## Microtubule-associated protein (MAP2), Sus scrofa

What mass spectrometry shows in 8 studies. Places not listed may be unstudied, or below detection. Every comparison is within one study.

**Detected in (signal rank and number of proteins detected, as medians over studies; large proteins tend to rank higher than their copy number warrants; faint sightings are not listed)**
  cerebral cortex; rank 27 of 4600 (1 study)
  caudate nucleus; rank 66 of 5100 (1 study)
  pituitary gland; rank 710 of 6400 (1 study)
  pancreas; rank 1300 of 6500 (2 studies, 560 to 2000)
  granulosa cells; rank 1200 of 4300 (1 study)
  lung; rank 2200 of 4600 (1 study)
  anterior pituitary cells; rank 3100 of 6400 (1 study)
  pancreatic ductal organoids; rank 4700 of 8300 (1 study)